Long-chain-fatty-acid-CoA ligase (PP_4063), Pseudomonas putida

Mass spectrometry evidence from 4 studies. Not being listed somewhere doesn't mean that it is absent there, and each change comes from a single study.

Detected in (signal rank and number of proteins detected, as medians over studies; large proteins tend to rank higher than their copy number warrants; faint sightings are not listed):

* cultured cells | rank 1200 of 2800 (2 studies, 1100 to 1300)

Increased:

* isoprenol vs no isoprenol — Pseudomonas putida KT2440 strain HGL0496 cultured in M9 glucose medium — 14-fold (n=3)
* isoprenol vs no isoprenol — Pseudomonas putida KT2440 strain HGL0500 cultured in M9 glucose medium — 17-fold (n=3)
* isoprenol vs no isoprenol — Pseudomonas putida KT2440 strain HGL0638 cultured in M9 glucose medium — 4.8-fold (n=3)
* isoprenol vs no isoprenol — Pseudomonas putida KT2440 strain HGL0640 cultured in M9 glucose medium — 26-fold (n=3)
* 1 g/L isoprenol vs no isoprenol — Pseudomonas putida KT2440 carrying an empty vector — quantified only in 1 g/L isoprenol (n=4)

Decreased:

* L-malate added to D-alanine vs D-alanine alone — engineered Pseudomonas putida KT2440 strain grown in M9 minimal medium — quantified only in alanine (n=3)
* 0.5 uM PQQ vs DMSO, start-phase culture — Pseudomonas putida KT2440 cells — 2.2-fold (n=4)
* 50 uM PQQ vs DMSO, start-phase culture — Pseudomonas putida KT2440 cells — 2.1-fold (n=4)